# SNX27 (Sorting nexin 27), Equus caballus

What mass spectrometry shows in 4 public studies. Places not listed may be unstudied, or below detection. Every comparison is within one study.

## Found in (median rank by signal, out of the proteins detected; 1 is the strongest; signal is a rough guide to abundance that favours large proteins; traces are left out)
common digital extensor tendon — no. 1800 of 3800 (1 study)
deep digital flexor tendon — no. 1900 of 3900 (1 study)
superficial digital flexor tendon — no. 2200 of 4600 (1 study)
articular cartilage — no. 2000 of 3000 (1 study)
right atrium — no. 2600 of 4800 (1 study)
myofibroblasts — no. 2200 of 3200 (1 study)
left atrium — no. 2800 of 4500 (1 study)
right ventricle — no. 3000 of 4600 (1 study)